Title: FAM169A, Uncharacterized protein, Cavia porcellus [H0W6C9]

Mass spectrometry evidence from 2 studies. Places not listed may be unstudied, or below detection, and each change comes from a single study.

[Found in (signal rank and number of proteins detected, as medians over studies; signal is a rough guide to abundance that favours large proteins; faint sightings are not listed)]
- retina | no. 260 of 6600 (1 study)
- choroid | no. 2600 of 6700 (1 study)

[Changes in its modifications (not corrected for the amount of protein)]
- S403 phosphorylation (XP_013013799.1): left ventricle free wall of guinea pig hearts | aortic constriction plus isoproterenol heart failure vs sham control | 1.8× lower (n=4)